Title: PAN2-PAN3 deadenylation complex catalytic subunit PAN2 (PAN2), Drosophila melanogaster [A1Z7K9]

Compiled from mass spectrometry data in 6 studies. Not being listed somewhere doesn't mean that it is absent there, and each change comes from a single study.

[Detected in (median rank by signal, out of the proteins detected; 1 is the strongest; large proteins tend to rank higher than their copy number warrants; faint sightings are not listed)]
- preblastoderm embryo extract [rank 1400 of 2500 (1 study)]
- S2R+ cells [rank 1800 of 4200 (1 study)]

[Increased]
- dissected guts of adult male Drosophila melanogaster | P. entomophila infection (6 h) vs uninfected | 1.7x (n=5)
- dissected guts of adult male Drosophila melanogaster | P. entomophila infection (16 h) vs uninfected | 2x (n=5)
- dissected guts of adult female Drosophila melanogaster | P. entomophila infection (16 h) vs uninfected | 2.8x (n=5)

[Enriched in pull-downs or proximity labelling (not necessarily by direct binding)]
- anti-GFP pull-downs from ovaries of transgenic Drosophila melanogaster flies | Hrp48-GFP pull-down vs GFP alone | quantified only in Hrp48 (n=3)
- oligo-dT polyA+ RNA pull-downs from Drosophila S2 cells | UV crosslinked vs non-crosslinked | 9.5x (n=3)
- anti-GFP pull-downs from salivary glands of third instar Drosophila melanogaster larvae | MIM-Emerald pull-down vs yw control pull-down | 8.3x (n=4)